Annexin A1 (ANXA1) in Oryctolagus cuniculus

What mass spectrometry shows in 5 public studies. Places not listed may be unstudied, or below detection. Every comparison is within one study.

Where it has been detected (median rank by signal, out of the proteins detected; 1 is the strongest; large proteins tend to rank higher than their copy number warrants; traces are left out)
seminal plasma | rank 45 of 460 (1 study)
adipose-derived mesenchymal stem cells | rank 97 of 1800 (1 study)
heart left ventricle | rank 230 of 4300 (1 study)
liver (Oryctolagus cuniculus with Rabbit haemorrhagic disease virus) | rank 560 of 1200 (1 study)
liver | rank 530 of 970 (2 studies, 500 to 550)

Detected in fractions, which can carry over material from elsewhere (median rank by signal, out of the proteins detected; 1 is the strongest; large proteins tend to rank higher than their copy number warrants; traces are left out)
sperm, membranes | rank 100 of 680 (1 study)